Drosophila melanogaster CG9281 – CG9281, isoform B [Q9VXR5]

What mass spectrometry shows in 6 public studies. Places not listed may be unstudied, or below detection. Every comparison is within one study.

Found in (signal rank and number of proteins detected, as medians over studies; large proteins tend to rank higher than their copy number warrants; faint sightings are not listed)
- S2R+ cells; rank 970 of 4200 (1 study)
- whole body; rank 1000 of 3100 (1 study)

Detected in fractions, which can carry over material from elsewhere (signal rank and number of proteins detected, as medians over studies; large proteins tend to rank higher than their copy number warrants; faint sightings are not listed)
- embryo, nucleus; rank 390 of 3600 (1 study)
- embryo, nuclear matrix; rank 360 of 1300 (1 study)
- S2 cells, lipid droplets; rank 720 of 4100 (1 study)

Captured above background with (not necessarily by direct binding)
- Golgi Mgat2-TurboID vs lacZ control without TurboID, in biotinylated proteins pulled down from larval hemolymph of Drosophila melanogaster expressing a biotin ligase in the fat body: 65× (n=3)
- ER BirA*G3-ER vs lacZ control without TurboID, in biotinylated proteins pulled down from larval hemolymph of Drosophila melanogaster expressing a biotin ligase in the fat body: 130× (n=3)